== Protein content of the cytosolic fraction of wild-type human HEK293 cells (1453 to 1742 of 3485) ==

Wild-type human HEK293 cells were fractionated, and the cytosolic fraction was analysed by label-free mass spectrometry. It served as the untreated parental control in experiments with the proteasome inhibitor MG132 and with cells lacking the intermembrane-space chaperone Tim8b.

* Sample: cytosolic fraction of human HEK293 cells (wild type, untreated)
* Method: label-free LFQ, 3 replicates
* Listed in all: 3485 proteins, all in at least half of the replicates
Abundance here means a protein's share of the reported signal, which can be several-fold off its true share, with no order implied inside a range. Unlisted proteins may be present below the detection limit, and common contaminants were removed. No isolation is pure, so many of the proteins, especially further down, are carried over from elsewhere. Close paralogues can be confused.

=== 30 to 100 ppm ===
Gene name	Protein name	Usual location
AACS	Acetoacetyl-CoA synthetase	cytoplasm and cytosol
ABCF3	ATP-binding cassette sub-family F member 3	
ACBD6	Acyl-CoA-binding domain-containing protein 6	cytoplasm and nucleus
AKT1	RAC-alpha serine/threonine-protein kinase	cytoplasm and nucleus
AKT1S1	Proline-rich AKT1 substrate 1	cytoplasm and cytosol
ALDH16A1	Aldehyde dehydrogenase family 16 member A1	
ALDOC	Fructose-bisphosphate aldolase C	
AMPD2	AMP deaminase 2	
ANAPC7	Anaphase-promoting complex subunit 7	cytoplasm and cytoskeleton
ANKRD17	Ankyrin repeat domain-containing protein 17	cytoplasm and nucleus
AP1G1	AP-1 complex subunit gamma-1	Golgi and cytoplasmic vesicle
AP2S1	AP-2 complex subunit sigma	cell membrane and membrane
AP3S1	AP-3 complex subunit sigma-1	Golgi and cytoplasmic vesicle membrane
APIP	Methylthioribulose-1-phosphate dehydratase	cytoplasm
ARFGEF1	Brefeldin A-inhibited guanine nucleotide-exchange protein 1	cytoplasm and perinuclear region
ARPC5	Actin-related protein 2/3 complex subunit 5	cytoplasm and cytoskeleton
ARRB2	Beta-arrestin-2	cytoplasm and nucleus
ASF1B	Histone chaperone ASF1B	nucleus and cytoplasm
ASPSCR1	Tether containing UBX domain for GLUT4	endomembrane system and endoplasmic reticulum
ATG4B	Cysteine protease ATG4B	cytoplasm and cytosol
ATP6V1D	V-type proton ATPase subunit D	membrane and cytoplasmic vesicle
ATP6V1F	V-type proton ATPase subunit F	cytoplasmic vesicle and secretory vesicle
BABAM2	BRISC and BRCA1-A complex member 2	cytoplasm and nucleus
BAG3	BAG family molecular chaperone regulator 3	nucleus and cytoplasm
BMS1	Ribosome biogenesis protein BMS1 homolog	nucleus and nucleolus
BOP1	Ribosome biogenesis protein BOP1	nucleus and nucleolus
BRCC3	Lys-63-specific deubiquitinase BRCC36	nucleus and cytoplasm
C11orf54	Ester hydrolase C11orf54	nucleus and cytoplasm
C12orf57	Protein C10	cytoplasm
C5orf22	UPF0489 protein C5orf22	
CAND2	Cullin-associated NEDD8-dissociated protein 2	nucleus
CAP2	Adenylyl cyclase-associated protein 2	cell membrane
CCDC25	Coiled-coil domain-containing protein 25	cell membrane and endomembrane system
CCDC43	Coiled-coil domain-containing protein 43	
CCNB1	G2/mitotic-specific cyclin-B1	cytoplasm and nucleus
CD2BP2	CD2 antigen cytoplasmic tail-binding protein 2	cytoplasm and nucleus
CDC23	Cell division cycle protein 23 homolog	
CDC27	Cell division cycle protein 27 homolog	nucleus and cytoplasm
CDC45	Cell division control protein 45 homolog	nucleus and chromosome
CDK5	Cyclin-dependent kinase 5	cytoplasm and nucleus
CERT1	Ceramide transfer protein	cytoplasm and Golgi
CETN2	Centrin-2	cytoplasm and cytoskeleton
CFAP298	Cilia- and flagella-associated protein 298	cytoplasm and cytoskeleton
CHAC2	Glutathione-specific gamma-glutamylcyclotransferase 2	cytoplasm and cytosol
CHMP4B	Charged multivesicular body protein 4b	cytoplasm and cytosol
CHMP7	Charged multivesicular body protein 7	cytoplasm and nucleus
CIP2A	Protein CIP2A	cytoplasm and chromosome
CKS1B	Cyclin-dependent kinases regulatory subunit 1	
CLIP1	CAP-Gly domain-containing linker protein 1	cytoplasm and cytoskeleton
COG5	Conserved oligomeric Golgi complex subunit 5	cytoplasm and cytosol
COG6	Conserved oligomeric Golgi complex subunit 6	Golgi
COIL	Coilin	nucleus and cajal body
COMMD8	COMM domain-containing protein 8	cytoplasm and nucleus
CPSF2	Cleavage and polyadenylation specificity factor subunit 2	nucleus
CRLF3	Cytokine receptor-like factor 3	cytoplasm
CSNK1A1	Casein kinase I isoform alpha	cytoplasm and cytoskeleton
CTPS2	CTP synthase 2	
CWC27	Spliceosome-associated protein CWC27 homolog	nucleus
CWF19L1	CWF19-like protein 1	
DCK	Deoxycytidine kinase	nucleus
DCTD	Deoxycytidylate deaminase	
DCTN4	Dynactin subunit 4	cytoplasm and cytoskeleton
DCUN1D1	DCN1-like protein 1	nucleus and cytoplasm
DCUN1D5	DCN1-like protein 5	nucleus and cytoplasm
DDX18	ATP-dependent RNA helicase DDX18	nucleus and nucleolus
DDX24	ATP-dependent RNA helicase DDX24	cytoplasm and nucleus
DICER1	Endoribonuclease Dicer	cytoplasm and perinuclear region
DNMT1	DNA (cytosine-5)-methyltransferase 1	nucleus
DPY30	Protein dpy-30 homolog	nucleus and Golgi
DST	Dystonin	cytoplasm and cytoskeleton
EDC3	Enhancer of mRNA-decapping protein 3	cytoplasm and p-body
EDF1	Endothelial differentiation-related factor 1	cytoplasm and nucleus
EFL1	Elongation factor-like GTPase 1	
EIF2AK2	Interferon-induced, double-stranded RNA-activated protein kinase	cytoplasm and nucleus
EPN1	Epsin-1	cytoplasm and cell membrane
EXOSC7	Exosome complex component RRP42	nucleus and nucleolus
EXOSC9	Exosome complex component RRP45	cytoplasm and nucleus
FAH	Fumarylacetoacetase	
FAM114A2	Protein FAM114A2	
FAM98A	Protein FAM98A	
FAM98B	Protein FAM98B	nucleus and cytoplasm
FXR2	RNA-binding protein FXR2	cytoplasm and cytoplasmic ribonucleoprotein granule
GABARAPL2	Gamma-aminobutyric acid receptor-associated protein-like 2	cytoplasmic vesicle and autophagosome
GAMT	Guanidinoacetate N-methyltransferase	
GCA	Grancalcin	cytoplasm and cytoplasmic granule membrane
GCFC2	Intron Large complex component GCFC2	nucleus and nucleoplasm
GFUS	GDP-L-fucose synthase	
GID8	Glucose-induced degradation protein 8 homolog	cytoplasm and nucleus
GIGYF2	GRB10-interacting GYF protein 2	
GINS1	DNA replication complex GINS protein PSF1	nucleus and chromosome
GINS2	DNA replication complex GINS protein PSF2	nucleus and chromosome
GLA	Alpha-galactosidase A	lysosome
GMPPB	Mannose-1-phosphate guanylyltransferase catalytic subunit beta	cytoplasm
GNE	Bifunctional UDP-N-acetylglucosamine 2-epimerase/N-acetylmannosamine kinase	cytoplasm and cytosol
GOLGA3	Golgin subfamily A member 3	cytoplasm and Golgi
GOPC	Golgi-associated PDZ and coiled-coil motif-containing protein	cytoplasm and Golgi
GSPT2	Eukaryotic peptide chain release factor GTP-binding subunit ERF3B	cytoplasm
GTF2B	Transcription initiation factor IIB	nucleus and chromosome
GTF3C4	General transcription factor 3C polypeptide 4	nucleus
HDHD2	Haloacid dehalogenase-like hydrolase domain-containing protein 2	
HECTD3	E3 ubiquitin-protein ligase HECTD3	cytoplasm and perinuclear region
HERC4	Probable E3 ubiquitin-protein ligase HERC4	cytoplasm and cytosol
HGH1	Protein HGH1 homolog	
HNRNPA0	Heterogeneous nuclear ribonucleoprotein A0	nucleus
HOOK1	Protein Hook homolog 1	cytoplasm and cytoskeleton
ILKAP	Integrin-linked kinase-associated serine/threonine phosphatase 2C	cytoplasm
IQGAP2	Ras GTPase-activating-like protein IQGAP2	
IRAK1	Interleukin-1 receptor-associated kinase 1	cytoplasm and nucleus
IVNS1ABP	Influenza virus NS1A-binding protein	cytoplasm and cytoskeleton
KBTBD6	Kelch repeat and BTB domain-containing protein 6	cytoplasm and nucleus
KDM1A	Lysine-specific histone demethylase 1A	nucleus and chromosome
KDM3B	Lysine-specific demethylase 3B	nucleus
KHDRBS1	KH domain-containing, RNA-binding, signal transduction-associated protein 1	nucleus and cytoplasm
KLC2	Kinesin light chain 2	cytoplasm and cytoskeleton
KTI12	Protein KTI12 homolog	
KYAT1	Kynurenine--oxoglutarate transaminase 1	cytoplasm and cytosol
LANCL1	Glutathione S-transferase LANCL1	cytoplasm and cell membrane
LARP4	La-related protein 4	cytoplasm and stress granule
LARP4B	La-related protein 4B	cytoplasm and cytosol
LASP1	LIM and SH3 domain protein 1	cytoplasm and cell cortex
LCMT1	Leucine carboxyl methyltransferase 1	
LEO1	RNA polymerase-associated protein LEO1	nucleus
LUC7L	Putative RNA-binding protein Luc7-like 1	
LYPLAL1	Lysophospholipase-like protein 1	cytoplasm and cytosol
LZIC	Protein LZIC	
MAP1LC3B2/MAP1LC3B	Microtubule-associated protein 1 light chain 3 beta 2	cytoplasmic vesicle and autophagosome membrane
MATR3	Matrin-3	nucleus
METTL1	tRNA (guanine-N(7)-)-methyltransferase	nucleus
METTL13	eEF1A lysine and N-terminal methyltransferase	cytoplasm and nucleus
METTL16	RNA N(6)-adenosine-methyltransferase METTL16	nucleus and cytoplasm
METTL2B	tRNA N(3)-cytidine methyltransferase METTL2B	cytoplasm
METTL3	N(6)-adenosine-methyltransferase catalytic subunit METTL3	nucleus and cytoplasm
MINDY3	Ubiquitin carboxyl-terminal hydrolase MINDY-3	nucleus
MLF2	Myeloid leukemia factor 2	cytoplasm and nucleus
MOB1A/MOB1B	MOB kinase activator 1A	
MOV10	Helicase MOV-10	cytoplasm and p-body
MRE11	Double-strand break repair protein MRE11	nucleus and chromosome
MTA2	Metastasis-associated protein MTA2	nucleus
MTOR	Serine/threonine-protein kinase mTOR	lysosome and endoplasmic reticulum
MYH14	Myosin-14	
NELFB	Negative elongation factor B	nucleus
NELFCD	Negative elongation factor C/D	nucleus
NHP2	H/ACA ribonucleoprotein complex subunit 2	nucleus and nucleolus
NIT2	Omega-amidase NIT2	cytoplasm
NOC2L	Nucleolar complex protein 2 homolog	nucleus and nucleoplasm
NOC4L	Nucleolar complex protein 4 homolog	nucleus and nucleolus
NOL9	Polynucleotide 5'-hydroxyl-kinase NOL9	nucleus and nucleolus
NOSIP	Nitric oxide synthase-interacting protein	cytoplasm and nucleus
NPLOC4	Nuclear protein localization protein 4 homolog	cytoplasm and cytosol
NUB1	NEDD8 ultimate buster 1	nucleus
NUBP1	Cytosolic Fe-S cluster assembly factor NUBP1	cytoplasm and nucleus
NUDT1	Oxidized purine nucleoside triphosphate hydrolase	cytoplasm and cytosol
NUDT15	Nucleotide triphosphate diphosphatase NUDT15	
NUDT2	Bis(5'-nucleosyl)-tetraphosphatase [asymmetrical]	
NUFIP2	FMR1-interacting protein NUFIP2	nucleus and cytoplasm
NUP107	Nuclear pore complex protein Nup107	nucleus and nuclear pore complex
NUP153	Nuclear pore complex protein Nup153	nucleus and nuclear pore complex
NUP160	Nuclear pore complex protein Nup160	nucleus and nuclear pore complex
NUP188	Nucleoporin NUP188	nucleus and nuclear pore complex
NYNRIN	Protein NYNRIN	membrane
OGFR	Opioid growth factor receptor	cytoplasm and nucleus
OSBPL9	Oxysterol-binding protein-related protein 9	late endosome membrane and Golgi
P3H1	Prolyl 3-hydroxylase 1	endoplasmic reticulum and secreted
P4HA1	Prolyl 4-hydroxylase subunit alpha-1	endoplasmic reticulum
PAK4	Serine/threonine-protein kinase PAK 4	cytoplasm
PCBD1	Pterin-4-alpha-carbinolamine dehydratase	cytoplasm and nucleus
PCYT1A	Choline-phosphate cytidylyltransferase A	cytoplasm and cytosol
PELP1	Proline-, glutamic acid- and leucine-rich protein 1	nucleus and nucleolus
PGGT1B	Geranylgeranyl transferase type-1 subunit beta	
PHAX	Phosphorylated adapter RNA export protein	nucleus and nucleoplasm
PHKA1	Phosphorylase b kinase regulatory subunit alpha, skeletal muscle isoform	cell membrane
PIH1D1	PIH1 domain-containing protein 1	nucleus
PML	Protein PML	nucleus and nucleoplasm
POLR1D	DNA-directed RNA polymerases I and III subunit RPAC2	nucleus and nucleolus
POLR2C	DNA-directed RNA polymerase II subunit RPB3	nucleus
PPA2	Inorganic pyrophosphatase 2, mitochondrial	mitochondrion
PPM1A	Protein phosphatase 1A	nucleus and cytoplasm
PPM1B	Protein phosphatase 1B	cytoplasm and cytosol
PPP1CC	Serine/threonine-protein phosphatase PP1-gamma catalytic subunit	cytoplasm and nucleus
PPP1R12A	Protein phosphatase 1 regulatory subunit 12A	cytoplasm and cytoskeleton
PPP2R5E	Serine/threonine-protein phosphatase 2A 56 kDa regulatory subunit epsilon isoform	cytoplasm
PPP4R1	Serine/threonine-protein phosphatase 4 regulatory subunit 1	
PREPL	Prolyl endopeptidase-like	cytoplasm and cytosol
PRKAB1	5'-AMP-activated protein kinase subunit beta-1	
PRP4K	Serine/threonine-protein kinase PRP4 homolog	nucleus and chromosome
PRPF39	Pre-mRNA-processing factor 39	nucleus
PRPF40A	Pre-mRNA-processing factor 40 homolog A	nucleus
PRPSAP1	Phosphoribosyl pyrophosphate synthase-associated protein 1	
PSME3IP1	PSME3-interacting protein	nucleus
PSMG2	Proteasome assembly chaperone 2	nucleus
PSMG3	Proteasome assembly chaperone 3	
PUM1	Pumilio homolog 1	cytoplasm and p-body
PUS1	Pseudouridylate synthase 1 homolog	mitochondrion and nucleus
QTRT1	Queuine tRNA-ribosyltransferase catalytic subunit 1	cytoplasm and mitochondrion
QTRT2	Queuine tRNA-ribosyltransferase accessory subunit 2	cytoplasm and mitochondrion
RAD50	DNA repair protein RAD50	nucleus and chromosome
RAE1	mRNA export factor RAE1	cytoplasm and nucleus
RANBP2	E3 SUMO-protein ligase RanBP2	nucleus and nuclear pore complex
RANBP9	Ran-binding protein 9	cytoplasm and nucleus
RBM17	Splicing factor 45	nucleus
REXO2	Oligoribonuclease, mitochondrial	mitochondrion and cytoplasm
RFC3	Replication factor C subunit 3	nucleus
RIOK1	Serine/threonine-protein kinase RIO1	cytoplasm and cytosol
RNASEH2C	Ribonuclease H2 subunit C	nucleus
RNF126	E3 ubiquitin-protein ligase RNF126	cytoplasm and nucleus
RPL7L1	Ribosomal protein uL30-like	
RPS27L	Ribosomal protein eS27-like	
RPS6KB1	Ribosomal protein S6 kinase beta-1	synapse and synaptosome
RPUSD2	Pseudouridylate synthase RPUSD2	
RRAGC	Ras-related GTP-binding protein C	cytoplasm and nucleus
RUFY1	RUN and FYVE domain-containing protein 1	early endosome membrane
RWDD1	RWD domain-containing protein 1	
SAAL1	Protein SAAL1	nucleus
SAP30BP	SAP30-binding protein	nucleus
SARM1	NAD(+) hydrolase SARM1	cytoplasm and cell projection
SARNP	SAP domain-containing ribonucleoprotein	nucleus
SBNO1	Protein strawberry notch homolog 1	nucleus
SCFD1	Sec1 family domain-containing protein 1	cytoplasm and endoplasmic reticulum
SCML1	Sex comb on midleg-like protein 1	nucleus
SEC24C	Protein transport protein Sec24C	cytoplasmic vesicle and copii-coated vesicle membrane
SEPTIN11	Septin-11	cytoplasm and cytoskeleton
SETD3	Actin-histidine N-methyltransferase	cytoplasm and nucleus
SETD7	Histone-lysine N-methyltransferase SETD7	nucleus and chromosome
SF1	Splicing factor 1	nucleus
SF3B4	Splicing factor 3B subunit 4	nucleus
SH3GLB1	Endophilin-B1	cytoplasm and Golgi
SIRT2	NAD-dependent protein deacetylase sirtuin-2	nucleus and cytoplasm
SKP2	S-phase kinase-associated protein 2	cytoplasm and nucleus
SLC4A1AP	Kanadaptin	nucleus and cytoplasm
SLFN11	Schlafen family member 11	nucleus and chromosome
SMARCA5	SWI/SNF-related matrix-associated actin-dependent regulator of chromatin subfamily A member 5	nucleus and chromosome
SMARCAD1	SWI/SNF-related matrix-associated actin-dependent regulator of chromatin subfamily A containing DEAD/H box 1	nucleus and chromosome
SMYD5	Protein-lysine N-trimethyltransferase SMYD5	cytoplasm
SNRPB2	U2 small nuclear ribonucleoprotein B''	nucleus
SNX27	Sorting nexin-27	early endosome membrane and cytoplasm
SNX9	Sorting nexin-9	cytoplasmic vesicle membrane and cell membrane
SPC25	Kinetochore protein Spc25	nucleus and chromosome
SRP19	Signal recognition particle 19 kDa protein	cytoplasm and nucleus
SRXN1	Sulfiredoxin-1	cytoplasm
STAMBP	STAM-binding protein	nucleus and membrane
STK4	Serine/threonine-protein kinase 4	cytoplasm and nucleus
SUMO1/SUMO1P1	Small ubiquitin-related modifier 1	nucleus and cytoplasm
SUPT4H1	Transcription elongation factor SPT4	nucleus
SURF2	Surfeit locus protein 2	
SWAP70	Switch-associated protein 70	cytoplasm and cell membrane
SYMPK	Symplekin	cytoplasm and cytoskeleton
TAF15	TATA-binding protein-associated factor 2N	nucleus and cytoplasm
TARBP1	tRNA (guanosine(18)-2'-O)-methyltransferase TARBP1	
TBC1D9B	TBC1 domain family member 9B	membrane
TFCP2	Alpha-globin transcription factor CP2	nucleus
THOC3	THO complex subunit 3	nucleus
TIAL1	Nucleolysin TIAR	nucleus and cytoplasm
TOMM34	Mitochondrial import receptor subunit TOM34	cytoplasm and mitochondrion
TPM2	Tropomyosin beta chain	cytoplasm and cytoskeleton
TPMT	Thiopurine S-methyltransferase	cytoplasm
TRIM24	Transcription intermediary factor 1-alpha	nucleus and cytoplasm
TRIM65	E3 ubiquitin-protein ligase TRIM65	cytoplasm
TRIP11	Thyroid receptor-interacting protein 11	Golgi and cytoplasm
TRMT1L	tRNA (guanine(27)-N(2))-dimethyltransferase	nucleus and nucleolus
TRMT2A	tRNA (uracil-5-)-methyltransferase homolog A	cytoplasm and cytosol
TRMT61A	tRNA (adenine(58)-N(1))-methyltransferase catalytic subunit TRMT61A	nucleus
TRUB1	Pseudouridylate synthase TRUB1	nucleus and cytoplasm
TSEN34	tRNA-splicing endonuclease subunit Sen34	nucleus and nucleolus
TTC27	Tetratricopeptide repeat protein 27	
TTC38	Tetratricopeptide repeat protein 38	
TTC5	Tetratricopeptide repeat protein 5	nucleus and cytoplasm
TUBB3	Tubulin beta-3 chain	cytoplasm and cytoskeleton
TXNDC9	Thioredoxin domain-containing protein 9	cytoplasm and nucleus
TXNL4A	Thioredoxin-like protein 4A	nucleus
UBA5	Ubiquitin-like modifier-activating enzyme 5	cytoplasm and nucleus
UBE2A	Ubiquitin-conjugating enzyme E2 A	late endosome and lysosome
UBE2V1	Ubiquitin-conjugating enzyme E2 variant 1	nucleus
UBL4A	Ubiquitin-like protein 4A	cytoplasm and cytosol
UBR2	E3 ubiquitin-protein ligase UBR2	nucleus and chromosome
UNC119B	Protein unc-119 homolog B	cell projection and cilium
VPS4A	Vacuolar protein sorting-associated protein 4A	late endosome membrane and midbody
VRK1	Serine/threonine-protein kinase VRK1	nucleus and cytoplasm
WDHD1	WD repeat and HMG-box DNA-binding protein 1	nucleus and nucleoplasm
WDR18	WD repeat-containing protein 18	nucleus and nucleolus
WDR41	WD repeat-containing protein 41	cytoplasm
WDR62	WD repeat-containing protein 62	nucleus and cytoplasm
WDR70	WD repeat-containing protein 70	
ZC3H15	Zinc finger CCCH domain-containing protein 15	cytoplasm and nucleus
ZC3HC1	Zinc finger C3HC-type protein 1	nucleus
ZNF207	BUB3-interacting and GLEBS motif-containing protein ZNF207	nucleus and chromosome
ZNF598	E3 ubiquitin-protein ligase ZNF598	cytoplasm and cytosol
ZNF622	Cytoplasmic 60S subunit biogenesis factor ZNF622	cytoplasm and nucleus
ZNG1B/ZNG1A/ZNG1E/…	Zinc-regulated GTPase metalloprotein activator 1B	nucleus
ZPR1	Zinc finger protein ZPR1	nucleus and nucleolus
ZW10	Centromere/kinetochore protein zw10 homolog	cytoplasm and endoplasmic reticulum